SAOUHSC_00731 – ABC transporter domain protein in Staphylococcus aureus

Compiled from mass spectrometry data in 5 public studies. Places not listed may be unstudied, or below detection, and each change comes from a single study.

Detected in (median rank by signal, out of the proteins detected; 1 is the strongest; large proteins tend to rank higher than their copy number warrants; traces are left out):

• cultured cells: no. 940 of 1500 (4 studies, 820 to 1100)

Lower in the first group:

• ciprofloxacin-resistant Staphylococcus aureus (strain NCTC 8325 background) vs ciprofloxacin-sensitive Staphylococcus aureus (strain NCTC 8325 background); ciprofloxacin-resistant vs ciprofloxacin-sensitive strain, both in TSB medium: 1.7× (n=3)
• Staphylococcus aureus USA300 JE2 strains grown in Mueller-Hinton broth; monensin-resistant mutant 2 vs susceptible parent strain: 1.4× (n=2)
• Staphylococcus aureus USA300 JE2 strains grown in Mueller-Hinton broth; monensin-resistant mutant 3 vs susceptible parent strain: 1.4× (n=2)
• Staphylococcus aureus USA300 JE2 strains grown in Mueller-Hinton broth; monensin-resistant mutant 4 vs susceptible parent strain: 1.5× (n=2)